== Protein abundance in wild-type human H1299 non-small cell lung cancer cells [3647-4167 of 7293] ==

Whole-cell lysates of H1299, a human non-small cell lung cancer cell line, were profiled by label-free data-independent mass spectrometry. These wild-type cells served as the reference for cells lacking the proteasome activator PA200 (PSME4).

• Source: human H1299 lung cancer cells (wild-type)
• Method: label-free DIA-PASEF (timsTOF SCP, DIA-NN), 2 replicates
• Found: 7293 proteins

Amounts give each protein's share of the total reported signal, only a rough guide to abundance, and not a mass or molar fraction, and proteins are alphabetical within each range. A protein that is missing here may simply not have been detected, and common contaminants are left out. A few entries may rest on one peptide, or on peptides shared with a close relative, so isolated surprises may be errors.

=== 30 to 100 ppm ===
Putative histone PARylation factor 1-like (A8MVJ9); Multidrug resistance-associated protein 1 (ABCC1); Palmitoyl-protein thioesterase ABHD10, mitochondrial (ABHD10); Acetyl-coenzyme A synthetase 2-like, mitochondrial (ACSS1); Actin, alpha cardiac muscle 1 (ACTC1); Arf-GAP with GTPase, ANK repeat and PH domain-containing protein 3 (AGAP3); Protein ELYS (AHCTF1); Aflatoxin B1 aldehyde reductase member 4 (AKR7L); RAC-beta serine/threonine-protein kinase (AKT2); Aldehyde dehydrogenase family 3 member B1 (ALDH3B1); Dol-P-Man:Man(5)GlcNAc(2)-PP-Dol alpha-1,3-mannosyltransferase (ALG3); Alpha-ketoglutarate-dependent dioxygenase alkB homolog 4 (ALKBH4).
Anaphase-promoting complex subunit 1 (ANAPC1); Anaphase-promoting complex subunit 5 (ANAPC5); Ankyrin repeat domain-containing protein 27 (ANKRD27); Ankyrin repeat and SAM domain-containing protein 1A (ANKS1A); Amyloid-beta A4 precursor protein-binding family A member 3 (APBA3); ADP-ribosylation factor GTPase-activating protein 3 (ARFGAP3); Rho guanine nucleotide exchange factor 10 (ARHGEF10); E3 ubiquitin-protein ligase ARIH1 (ARIH1); E3 ubiquitin-protein ligase ARIH2 (ARIH2); Armadillo repeat-containing protein 6 (ARMC6); Aryl hydrocarbon receptor nuclear translocator (ARNT); Activating signal cointegrator 1 complex subunit 1 (ASCC1).
Acid-sensing ion channel 2 (ASIC2); Autophagy protein 5 (ATG5); Phospholipid-transporting ATPase IF (ATP11B); Polyamine-transporting ATPase 13A3 (ATP13A3); Sarcoplasmic/endoplasmic reticulum calcium ATPase 3 (ATP2A3); ATP synthase F(0) complex subunit j, mitochondrial (ATP5MJ); V-type proton ATPase subunit S1 (ATP6AP1); V-type proton ATPase subunit F (ATP6V1F); ATP synthase mitochondrial F1 complex assembly factor 2 (ATPAF2); Aurora kinase A (AURKA); Late secretory pathway protein AVL9 homolog (AVL9); Galactosylgalactosylxylosylprotein 3-beta-glucuronosyltransferase 3 (B3GAT3).
Bcl-2 homologous antagonist/killer (BAK1); Tyrosine-protein kinase BAZ1B (BAZ1B); BCL-6 corepressor-like protein 1 (BCORL1); Mitotic checkpoint serine/threonine-protein kinase BUB1 beta (BUB1B); Protein C10 (C12orf57); Uncharacterized protein C1orf122 (C1orf122); UPF0690 protein C1orf52 (C1orf52); Complement C4-B (C4B); Calmodulin-regulated spectrin-associated protein 1 (CAMSAP1); Cullin-associated NEDD8-dissociated protein 2 (CAND2); Soluble calcium-activated nucleotidase 1 (CANT1); Caspase recruitment domain-containing protein 19 (CARD19).
Caspase-6 (CASP6); Caspase-7 (CASP7); E3 ubiquitin-protein ligase CBL (CBL); Coiled-coil and C2 domain-containing protein 1B (CC2D1B); Cell cycle and apoptosis regulator protein 2 (CCAR2); Coiled-coil domain-containing protein 43 (CCDC43); Cyclin-H (CCNH); Cyclin-Y (CCNY); Pre-mRNA-processing factor 17 (CDC40); Cadherin-like protein 26 (CDH26); Cyclin-dependent kinase 7 (CDK7); Chromodomain-helicase-DNA-binding protein 3 (CHD3).
Rab proteins geranylgeranyltransferase component A 1 (CHM); Cytosolic iron-sulfur assembly component 3 (CIAO3); Polyribonucleotide 5'-hydroxyl-kinase Clp1 (CLP1); Citramalyl-CoA lyase, mitochondrial (CLYBL); CNK3/IPCEF1 fusion protein (CNK3/IPCEF1); CCR4-NOT transcription complex subunit 2 (CNOT2); CCR4-NOT transcription complex subunit 4 (CNOT4); CCR4-NOT transcription complex subunit 9 (CNOT9); Protein canopy homolog 3 (CNPY3); CB1 cannabinoid receptor-interacting protein 1 (CNRIP1); Conserved oligomeric Golgi complex subunit 1 (COG1); Collagen alpha-6(VI) chain (COL6A6).
COMM domain-containing protein 1 (COMMD1); COMM domain-containing protein 10 (COMMD10); COMM domain-containing protein 7 (COMMD7); COMM domain-containing protein 8 (COMMD8); Coenzyme Q-binding protein COQ10 homolog B, mitochondrial (COQ10B); Ubiquinone biosynthesis monooxygenase COQ6, mitochondrial (COQ6); NADPH-dependent 3-demethoxyubiquinone 3-hydroxylase, mitochondrial (COQ7); Atypical kinase COQ8A, mitochondrial (COQ8A); Ubiquinone biosynthesis protein COQ9, mitochondrial (COQ9); Cleavage and polyadenylation specificity factor subunit 1 (CPSF1); Very large A-kinase anchor protein (CRYBG3); Tyrosine-protein kinase CSK (CSK).
Casein kinase I isoform gamma-1 (CSNK1G1); CTD small phosphatase-like protein (CTDSPL); CBP80/20-dependent translation initiation factor (CTIF); Cytoplasmic tRNA 2-thiolation protein 1 (CTU1); Cytoplasmic tRNA 2-thiolation protein 2 (CTU2); CWF19-like protein 2 (CWF19L2); Death-associated protein kinase 3 (DAPK3); DDB1- and CUL4-associated factor 7 (DCAF7); DNA cross-link repair 1A protein (DCLRE1A); Deoxycytidylate deaminase (DCTD); DCN1-like protein 5 (DCUN1D5); DET1- and DDB1-associated protein 1 (DDA1).
ATP-dependent RNA helicase DDX19B (DDX19B); Probable ATP-dependent RNA helicase DDX49 (DDX49); Putative DENN domain-containing protein 10 B (DENND10P1); DENN domain-containing protein 4C (DENND4C); Derlin-2 (DERL2); Diacylglycerol kinase delta (DGKD); H/ACA ribonucleoprotein complex subunit DKC1 (DKC1); Disks large-associated protein 5 (DLGAP5); Dynein axonemal heavy chain 17 (DNAH17); DnaJ homolog subfamily A member 3, mitochondrial (DNAJA3); Dedicator of cytokinesis protein 1 (DOCK1); Dedicator of cytokinesis protein 9 (DOCK9).
Sister chromatid cohesion protein DCC1 (DSCC1); Dual specificity protein phosphatase 23 (DUSP23); E2F-associated phosphoprotein (EAPP); EEF1A lysine methyltransferase 2 (EEF1AKMT2); Eukaryotic elongation factor 2 kinase (EEF2K); Selenocysteine-specific elongation factor (EEFSEC); Epidermal growth factor receptor (EGFR); eIF-2-alpha kinase GCN2 (EIF2AK4); Eukaryotic translation initiation factor 3 subunit M (EIF3M); Eukaryotic translation initiation factor 4E type 2 (EIF4E2); ELAV-like protein 4 (ELAVL4); ELMO domain-containing protein 2 (ELMOD2).
Elongator complex protein 4 (ELP4); Elongator complex protein 6 (ELP6); ER membrane protein complex subunit 4 (EMC4); Ribosomal RNA small subunit methyltransferase NEP1 (EMG1); Protein 4.1 (EPB41); Band 4.1-like protein 4B (EPB41L4B); Laforin, isoform 9 (EPM2A); Epsin-2 (EPN2); Epsin-3 (EPN3); Erbin (ERBIN); DNA excision repair protein ERCC-1 (ERCC1); 3'-5' exoribonuclease 1 (ERI1).
ERBB receptor feedback inhibitor 1 (ERRFI1); Protein C-ets-1 (ETS1); Exocyst complex component 1 (EXOC1); Exosome complex component RRP4 (EXOSC2); Oxaloacetate tautomerase FAHD1, mitochondrial (FAHD1); Constitutive coactivator of peroxisome proliferator-activated receptor gamma (FAM120B); Protein FAM8A1 (FAM8A1); FAST kinase domain-containing protein 1, mitochondrial (FASTKD1); FAST kinase domain-containing protein 2, mitochondrial (FASTKD2); F-box only protein 3 (FBXO3); F-box only protein 7 (FBXO7); F-box/WD repeat-containing protein 9 (FBXW9).
Adrenodoxin, mitochondrial (FDX1); Four-jointed box protein 1 (FJX1); Peptidyl-prolyl cis-trans isomerase FKBP2 (FKBP2); Peptidyl-prolyl cis-trans isomerase FKBP5 (FKBP5); Fructosamine-3-kinase (FN3K); Forkhead box protein K2 (FOXK2); FERM domain-containing protein 4A (FRMD4A); tRNA (cytidine(32)/guanosine(34)-2'-O)-methyltransferase (FTSJ1); FUN14 domain-containing protein 2 (FUNDC2); FYVE and coiled-coil domain-containing protein 1 (FYCO1); N-acetylgalactosamine kinase (GALK2); Galactose-1-phosphate uridylyltransferase (GALT).
Gigaxonin (GAN); Transcriptional repressor p66-beta (GATAD2B); Glutamine amidotransferase-like class 1 domain-containing protein 1 (GATD1); GRIP and coiled-coil domain-containing protein 2 (GCC2); ADP-ribosylation factor-binding protein GGA1 (GGA1); ADP-ribosylation factor-binding protein GGA3 (GGA3); DNA replication complex GINS protein SLD5 (GINS4); ARF GTPase-activating protein GIT2 (GIT2); Alpha-galactosidase A (GLA); Glycolipid transfer protein (GLTP); Glutamine synthetase (GLUL); Guanine nucleotide-binding protein G(q) subunit alpha (GNAQ).
Golgin subfamily A member 1 (GOLGA1); Golgi SNAP receptor complex member 2 (GOSR2); GPALPP motifs-containing protein 1 (GPALPP1); Glypican-1 (GPC1); Glycerophosphocholine phosphodiesterase GPCPD1 (GPCPD1); Retinoic acid-induced protein 3 (GPRC5A); Alanine aminotransferase 2 (GPT2); Glycogen synthase kinase-3 alpha (GSK3A); Glutathione S-transferase Mu 5 (GSTM5); General transcription factor 3C polypeptide 1 (GTF3C1); General transcription factor 3C polypeptide 2 (GTF3C2); General transcription factor 3C polypeptide 3 (GTF3C3).
General transcription factor 3C polypeptide 5 (GTF3C5); GDH/6PGL endoplasmic bifunctional protein (H6PD); Intracellular hyaluronan-binding protein 4 (HABP4); HAUS augmin-like complex subunit 6 (HAUS6); Haloacid dehalogenase-like hydrolase domain-containing protein 3 (HDHD3); HEAT repeat-containing protein 3 (HEATR3); HEAT repeat-containing protein 5A (HEATR5A); HEAT repeat-containing protein 5B (HEATR5B); E3 ubiquitin-protein ligase HECTD3 (HECTD3); Hypoxia-inducible factor 1-alpha inhibitor (HIF1AN); Huntingtin-interacting protein 1-related protein (HIP1R); HLA class I histocompatibility antigen, C alpha chain (HLA-C).
Non-histone chromosomal protein HMG-14 (HMGN1); (3R)-3-hydroxyacyl-CoA dehydrogenase (HSD17B8); Heat shock factor protein 2 (HSF2); Putative heat shock protein HSP 90-alpha A5 (HSP90AA5P); Protein HTATIP2 (HTATIP2); Isoamyl acetate-hydrolyzing esterase 1 homolog (IAH1); Interferon-induced transmembrane protein 3 (IFITM3); Intraflagellar transport protein 43 homolog (IFT43); Intraflagellar transport protein 74 homolog (IFT74); Protein Red (IK); Integrator complex subunit 3 (INTS3); Interferon regulatory factor 2-binding protein 2 (IRF2BP2).
Isochorismatase domain-containing protein 1 (ISOC1); Integral membrane protein 2B (ITM2B); Integral membrane protein 2C (ITM2C); Inositol 1,4,5-trisphosphate-gated calcium channel ITPR1 (ITPR1); E3 ubiquitin-protein ligase KCMF1 (KCMF1); Potassium voltage-gated channel subfamily B member 2 (KCNB2); KH homology domain-containing protein 4 (KHDC4); Kinesin-like protein KIF15 (KIF15); Kinesin-like protein KIF1C (KIF1C); Kinesin-associated protein 3 (KIFAP3); Kinesin light chain 4 (KLC4); Kelch-like protein 42 (KLHL42).
Keratin, type I cytoskeletal 19 (KRT19); Laminin subunit alpha-2 (LAMA2); Ragulator complex protein LAMTOR2 (LAMTOR2); Ragulator complex protein LAMTOR3 (LAMTOR3); LIM domain-containing protein 1 (LIMD1); Endoplasmic reticulum junction formation protein lunapark (LNPK); Phosphatidate phosphatase LPIN1 (LPIN1); Low-density lipoprotein receptor-related protein 8 (LRP8); Leucine-rich repeat-containing protein 42 (LRRC42); U6 snRNA-associated Sm-like protein LSm2 (LSM2); U6 snRNA-associated Sm-like protein LSm7 (LSM7); Luc7-like protein 3 (LUC7L3).
Melanoma-associated antigen 10 (MAGEA10); Alpha-mannosidase 2 (MAN2A1); Epididymis-specific alpha-mannosidase (MAN2B2); Dual specificity mitogen-activated protein kinase kinase 7 (MAP2K7); Mitogen-activated protein kinase kinase kinase 2 (MAP3K2); Mitogen-activated protein kinase kinase kinase 7 (MAP3K7); Mitogen-activated protein kinase kinase kinase kinase 5 (MAP4K5); Mitogen-activated protein kinase 9 (MAPK9); Microtubule-associated protein tau (MAPT); Methionine--tRNA ligase, mitochondrial (MARS2); S-adenosylmethionine synthase isoform type-1 (MAT1A); Nucleotidyltransferase MB21D2 (MB21D2).
Muscleblind-like protein 1 (MBNL1); Mediator of RNA polymerase II transcription subunit 18 (MED18); Meprin A subunit beta (MEP1B); RNA N(6)-adenosine-methyltransferase METTL16 (METTL16); tRNA N(3)-cytidine methyltransferase METTL2A (METTL2A); rRNA N(6)-adenosine-methyltransferase METTL5 (METTL5); Microfibrillar-associated protein 1 (MFAP1); Major facilitator superfamily domain-containing protein 10 (MFSD10); Mitochondrial genome maintenance exonuclease 1 (MGME1); Melanoma inhibitory activity protein 2 (MIA2); Transport and Golgi organization protein 1 homolog (MIA3); [F-actin]-monooxygenase MICAL3 (MICAL3).
Migration and invasion enhancer 1 (MIEN1); GATOR2 complex protein MIOS (MIOS); Target of rapamycin complex subunit LST8 (MLST8); Corrinoid adenosyltransferase MMAB (MMAB); Protein MMS22-like (MMS22L); MOB kinase activator 2 (MOB2); Adenylyltransferase and sulfurtransferase MOCS3 (MOCS3); Motile sperm domain-containing protein 2 (MOSPD2); Large ribosomal subunit protein uL10m (MRPL10); Large ribosomal subunit protein bL17m (MRPL17); Large ribosomal subunit protein uL2m (MRPL2); Large ribosomal subunit protein bL32m (MRPL32).
Large ribosomal subunit protein mL55 (MRPL55); Small ribosomal subunit protein uS10m (MRPS10); ATP synthase F(0) complex subunit a (MT-ATP6); NADH-ubiquinone oxidoreductase chain 2 (MT-ND2); Myotubularin (MTM1); Phosphatidylinositol-3,5-bisphosphate 3-phosphatase MTMR14 (MTMR14); Phosphatidylinositol-3,5-bisphosphate 3-phosphatase MTMR6 (MTMR6); Methionine synthase reductase (MTRR); Metaxin-3 (MTX3); Multivesicular body subunit 12A (MVB12A); c-Myc-binding protein (MYCBP); Unconventional myosin-VI (MYO6).
N-alpha-acetyltransferase 30 (NAA30); NAD kinase 2, mitochondrial (NADK2); Glutamine-dependent NAD(+) synthetase (NADSYN1); ATP-dependent (S)-NAD(P)H-hydrate dehydratase (NAXD); Neurobeachin (NBEA); Neurochondrin (NCDN); NADH dehydrogenase [ubiquinone] 1 subunit C2, isoform 2 (NDUFC2-KCTD14); Neurofilament heavy polypeptide (NEFH); Serine/threonine-protein kinase Nek4 (NEK4); Serine/threonine-protein kinase Nek7 (NEK7); Negative elongation factor A (NELFA); Negative elongation factor C/D (NELFCD).
Negative elongation factor E (NELFE); Nuclear envelope integral membrane protein 1 (NEMP1); Nuclear factor of activated T-cells, cytoplasmic 3 (NFATC3); Nuclear factor NF-kappa-B p105 subunit (NFKB1); Peptide-N(4)-(N-acetyl-beta-glucosaminyl)asparagine amidase (NGLY1); NHS-like protein 1 (NHSL1); Nucleoside diphosphate kinase 6 (NME6); Nucleoside diphosphate kinase homolog 7 (NME7); Glycylpeptide N-tetradecanoyltransferase 2 (NMT2); NAD(P) transhydrogenase, mitochondrial (NNT); Nucleolar and coiled-body phosphoprotein 1 (NOLC1); Ribosyldihydronicotinamide dehydrogenase [quinone] (NQO2).
Glucocorticoid receptor (NR3C1); Uridine diphosphate glucose pyrophosphatase NUDT14 (NUDT14); Diphosphoinositol polyphosphate phosphohydrolase 2 (NUDT4); Nuclear pore membrane glycoprotein 210 (NUP210); Nuclear pore complex protein Nup50 (NUP50); Nuclear pore complex protein Nup85 (NUP85); Inositol polyphosphate 5-phosphatase OCRL (OCRL); Protein odr-4 homolog (ODR4); 2-oxoglutarate and iron-dependent oxygenase domain-containing protein 3 (OGFOD3); Opioid growth factor receptor-like protein 1 (OGFRL1); UDP-N-acetylglucosamine--peptide N-acetylglucosaminyltransferase 110 kDa subunit (OGT); Oxysterol-binding protein-related protein 11 (OSBPL11).
Oxysterol-binding protein-related protein 2 (OSBPL2); OTU domain-containing protein 7B (OTUD7B); Prolyl 4-hydroxylase subunit alpha-2 (P4HA2); Polyadenylate-binding protein 4-like (PABPC4L); RNA polymerase II-associated factor 1 homolog (PAF1); Platelet-activating factor acetylhydrolase 2, cytoplasmic (PAFAH2); Paralemmin-1 (PALM); Paralemmin-3 (PALM3); Peptidyl-glycine alpha-amidating monooxygenase (PAM); Prenylcysteine oxidase 1-like (PCYOX1L); Programmed cell death protein 2-like (PDCD2L); Myomegalin (PDE4DIP).
p53 and DNA damage-regulated protein 1 (PDRG1); Sister chromatid cohesion protein PDS5 homolog A (PDS5A); Proline-, glutamic acid- and leucine-rich protein 1 (PELP1); Peroxisomal membrane protein PEX16 (PEX16); Phosphatase and actin regulator 2 (PHACTR2); Polyhomeotic-like protein 1 (PHC1); Phosphorylase b kinase regulatory subunit alpha, skeletal muscle isoform (PHKA1); Phosphatidylinositol 4-kinase type 2-alpha (PI4K2A); Phosphatidylinositol 4-kinase type 2-beta (PI4K2B); Phosphatidylinositol 3-kinase regulatory subunit alpha (PIK3R1); Phosphatidylinositol 5-phosphate 4-kinase type-2 beta (PIP4K2B); Phosphatidylinositol 4-phosphate 5-kinase type-1 alpha (PIP5K1A).
Phospholipase D1 (PLD1); Pleckstrin homology domain-containing family A member 7 (PLEKHA7); Plexin-A2 (PLXNA2); Bifunctional polynucleotide phosphatase/kinase (PNKP); Polymerase delta-interacting protein 3 (POLDIP3); DNA-directed RNA polymerase II subunit RPB9 (POLR2I); DNA-directed RNA polymerase III subunit RPC3 (POLR3C); POU domain, class 2, transcription factor 1 (POU2F1); Liprin-alpha-1 (PPFIA1); Periplakin (PPL); E3 ubiquitin-protein ligase PPP1R11 (PPP1R11); Serine/threonine-protein phosphatase 2A 55 kDa regulatory subunit B delta isoform (PPP2R2D).
Serine/threonine-protein phosphatase 2A 56 kDa regulatory subunit gamma isoform (PPP2R5C); Serine/threonine-protein phosphatase 4 regulatory subunit 3A (PPP4R3A); Proline-rich protein PRCC (PRCC); 5'-AMP-activated protein kinase subunit beta-2 (PRKAB2); Interferon-inducible double-stranded RNA-dependent protein kinase activator A (PRKRA); U4/U6 small nuclear ribonucleoprotein Prp3 (PRPF3); Exopolyphosphatase PRUNE1 (PRUNE1); Prosaposin (PSAP); PC4 and SFRS1-interacting protein (PSIP1); Proteasome subunit beta type-8 (PSMB8); Proline-serine-threonine phosphatase-interacting protein 2 (PSTPIP2); Protein prenyltransferase alpha subunit repeat-containing protein 1 (PTAR1).
Protein-tyrosine kinase 2-beta (PTK2B); Inactive tyrosine-protein kinase 7 (PTK7); Receptor-type tyrosine-protein phosphatase alpha (PTPRA); Securin (PTTG1); Pyrroline-5-carboxylate reductase 3 (PYCR3); Glycogen phosphorylase, muscle form (PYGM); KH domain-containing RNA-binding protein QKI (QKI); Glutaminyl-peptide cyclotransferase-like protein (QPCTL); Glutamyl-tRNA(Gln) amidotransferase subunit A, mitochondrial (QRSL1); Coiled-coil domain-containing protein R3HCC1L (R3HCC1L); Ras-related protein Rab-34 (RAB34); Ankycorbin (RAI14).
Ras-related protein Rap-2a (RAP2A); Ribonucleoprotein PTB-binding 1 (RAVER1); RNA-binding protein 12B (RBM12B); RNA-binding protein 14 (RBM14); RNA-binding protein 15 (RBM15); RNA-binding protein 4 (RBM4); RNA-binding motif, single-stranded-interacting protein 2 (RBMS2); Receptor expression-enhancing protein 4 (REEP4); DNA-binding protein REPIN1 (REPIN1); RNA exonuclease 4 (REXO4); Replication factor C subunit 4 (RFC4); Riboflavin kinase (RFK).
Rho-related GTP-binding protein RhoF (RHOF); Mitochondrial Rho GTPase 1 (RHOT1); Rapamycin-insensitive companion of mTOR (RICTOR); Ribosomal oxygenase 2 (RIOX2); Required for meiotic nuclear division protein 1 homolog (RMND1); E3 ubiquitin-protein ligase RNF123 (RNF123); E3 ubiquitin-protein ligase RNF216 (RNF216); RNA-binding protein with serine-rich domain 1 (RNPS1); Large ribosomal subunit protein eL24 (RPL24); Large ribosomal subunit protein eL37 (RPL37); Ribosomal protein S6 kinase alpha-4 (RPS6KA4); Regulatory-associated protein of mTOR (RPTOR).
Ras-related protein R-Ras2 (RRAS2); RRP12-like protein (RRP12); Ribosome biogenesis regulatory protein homolog (RRS1); RNA polymerase-associated protein RTF1 homolog (RTF1); RUS family member 1 (RUSF1); RWD domain-containing protein 4 (RWDD4); U4/U6.U5 tri-snRNP-associated protein 1 (SART1); SAM and SH3 domain-containing protein 1 (SASH1); DNA-binding protein SATB2 (SATB2); SR-related and CTD-associated factor 4 (SCAF4); SR-related and CTD-associated factor 8 (SCAF8); Stromal cell-derived factor 2 (SDF2).
Succinate dehydrogenase assembly factor 4, mitochondrial (SDHAF4); Protein sidekick-1 (SDK1); Protein adenylyltransferase SelO, mitochondrial (SELENOO); Semaphorin-3F (SEMA3F); Sestrin-2 (SESN2); Vesicle transport protein SFT2C (SFT2D3); SH3 and PX domain-containing protein 2B (SH3PXD2B); SHC SH2 domain-binding protein 1 (SHCBP1); Sigma non-opioid intracellular receptor 1 (SIGMAR1); Serine/threonine-protein kinase SIK3 (SIK3); Solute carrier family 12 member 2 (SLC12A2); Mitochondrial ornithine transporter 1 (SLC25A15).
Solute carrier family 25 member 33 (SLC25A33); Solute carrier family 25 member 35 (SLC25A35); Acetyl-coenzyme A transporter 1 (SLC33A1); Kanadaptin (SLC4A1AP); Solute carrier family 67 member A1 (SLC67A1); Mothers against decapentaplegic homolog 4 (SMAD4); Structural maintenance of chromosomes protein 1A (SMC1A); Survival of motor neuron-related-splicing factor 30 (SMNDC1); Sphingomyelin phosphodiesterase 4 (SMPD4); Smoothelin (SMTN); Protein-lysine N-trimethyltransferase SMYD5 (SMYD5); U5 small nuclear ribonucleoprotein 40 kDa protein (SNRNP40).
Sorting nexin-17 (SNX17); Sorting nexin-30 (SNX30); Transcription factor SOX-9 (SOX9); Spastin (SPAST); Kinetochore protein Spc24 (SPC24); Mitochondrial inner membrane m-AAA protease component paraplegin (SPG7); Protein spire homolog 2 (SPIRE2); Protein sprouty homolog 2 (SPRY2); Sulfiredoxin-1 (SRXN1); Serine/threonine-protein kinase 10 (STK10); Serine/threonine-protein kinase 3 (STK3); Serine/threonine-protein kinase 32C (STK32C).
Striatin-4 (STRN4); Syntaxin-3 (STX3); Syntaxin-5 (STX5); Sulfotransferase 2B1 (SULT2B1); Formylglycine-generating enzyme (SUMF1); Small ubiquitin-related modifier 4 (SUMO4); FACT complex subunit SPT16 (SUPT16H); Synemin (SYNM); Transforming acidic coiled-coil-containing protein 1 (TACC1); Transforming acidic coiled-coil-containing protein 3 (TACC3); Transcription initiation factor TFIID subunit 12 (TAF12); Phosphatidate cytidylyltransferase, mitochondrial (TAMM41).
TBC1 domain family member 10A (TBC1D10A); T-box brain protein 1 (TBR1); V-type proton ATPase 116 kDa subunit a 3 (TCIRG1); Testis development-related protein (TDRP); Thrombospondin-1 (THBS1); Threonine synthase-like 1 (THNSL1); THUMP domain-containing protein 1 (THUMPD1); Tyrosine-protein kinase receptor Tie-1 (TIE1); Transmembrane 9 superfamily member 1 (TM9SF1); Transmembrane 9 superfamily member 2 (TM9SF2); Protein kish-A (TMEM167A); Transmembrane protein 214 (TMEM214).
Transmembrane protein 223 (TMEM223); Transmembrane protein 243 (TMEM243); Transmembrane protein 59 (TMEM59); TATA element modulatory factor (TMF1); Tumor necrosis factor alpha-induced protein 8 (TNFAIP8); DNA topoisomerase I, mitochondrial (TOP1MT); Torsin-1A (TOR1A); TP53-binding protein 1 (TP53BP1); TRAF-type zinc finger domain-containing protein 1 (TRAFD1); TPR and ankyrin repeat-containing protein 1 (TRANK1); Trafficking protein particle complex subunit 12 (TRAPPC12); Tripartite motif-containing protein 26 (TRIM26).
E3 ubiquitin-protein ligase TRIM37 (TRIM37); E3 ubiquitin-protein ligase TRIM38 (TRIM38); tRNA dimethylallyltransferase (TRIT1); tRNA (adenine(58)-N(1))-methyltransferase, mitochondrial (TRMT61B); Pseudouridylate synthase TRUB1 (TRUB1); Tuberin (TSC2); Thiosulfate sulfurtransferase (TST); Tetratricopeptide repeat protein 14 (TTC14); Tetratricopeptide repeat protein 21B (TTC21B); Transcription termination factor 2 (TTF2); Non-receptor tyrosine-protein kinase TYK2 (TYK2); tRNA wybutosine-synthesizing protein 3 homolog (TYW3).
Ubiquitin-associated domain-containing protein 2 (UBAC2); Ubiquitin-conjugating enzyme E2 A (UBE2A); Ubiquitin-conjugating enzyme E2 J1 (UBE2J1); Ubiquitin-like protein 7 (UBL7); E3 ubiquitin-protein ligase UBR2 (UBR2); UBX domain-containing protein 7 (UBXN7); E3 ubiquitin-protein ligase UHRF1 (UHRF1); Regulator of nonsense transcripts 2 (UPF2); Regulator of nonsense transcripts 3B (UPF3B); Cytochrome b-c1 complex subunit 9 (UQCR10); Ubiquitin carboxyl-terminal hydrolase 39 (USP39); Spermatogenesis-defective protein 39 homolog (VIPAS39).
Vacuolar protein sorting-associated protein 18 homolog (VPS18); WD repeat and FYVE domain-containing protein 1 (WDFY1); Ribosome biogenesis protein WDR12 (WDR12); WD repeat-containing protein 26 (WDR26); WD repeat-containing protein 5 (WDR5); WD repeat-containing protein 55 (WDR55); Integrator complex assembly factor WDR73 (WDR73); Methylosome protein WDR77 (WDR77); ATPase WRNIP1 (WRNIP1); Exportin-6 (XPO6); Protein YIPF1 (YIPF1); Transcriptional repressor protein YY1 (YY1).
Zinc finger and BTB domain-containing protein 40 (ZBTB40); rRNA N(6)-adenosine-methyltransferase ZCCHC4 (ZCCHC4); Zinc finger CCHC domain-containing protein 8 (ZCCHC8); Zinc finger FYVE domain-containing protein 16 (ZFYVE16); Protein zwilch homolog (ZWILCH).